Pregnancy zone protein (LOC506828), Bos taurus [F1MJK3]

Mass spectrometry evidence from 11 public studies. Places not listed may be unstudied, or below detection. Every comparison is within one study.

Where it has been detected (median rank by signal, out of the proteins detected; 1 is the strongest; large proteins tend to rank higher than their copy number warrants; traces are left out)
• milk [#67 of 400 (1 study)]
• blood plasma [#53 of 220 (2 studies, 40 to 66)]
• 8-12 cell embryo [#550 of 1600 (1 study)]
• myoblasts [#960 of 4800 (1 study)]
• corpus luteum [#630 of 1700 (1 study)]
• submandibular gland [#1100 of 3100 (1 study)]
• endometrial epithelial cells [#870 of 1700 (1 study)]
• vitreous humor [#720 of 1200 (1 study)]
• kidney [#2500 of 5200 (1 study)]

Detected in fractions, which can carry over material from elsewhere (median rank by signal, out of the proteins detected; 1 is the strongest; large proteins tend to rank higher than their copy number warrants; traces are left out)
• blood serum, filter-retained particles [#94 of 1100 (1 study)]